Title: LOC100809535, Aminoacyl-transfer RNA synthetases class-II family profile domain-containing protein in Glycine max

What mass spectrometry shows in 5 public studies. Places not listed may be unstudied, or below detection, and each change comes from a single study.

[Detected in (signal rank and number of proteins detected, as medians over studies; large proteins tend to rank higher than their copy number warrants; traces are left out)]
root — rank 950 of 5500 (1 study)
seed — rank 1000 of 3500 (1 study)
tofu — rank 720 of 1300 (1 study)
leaf — rank 1800 of 7200 (1 study)
alternative protein food — rank 1600 of 4300 (1 study)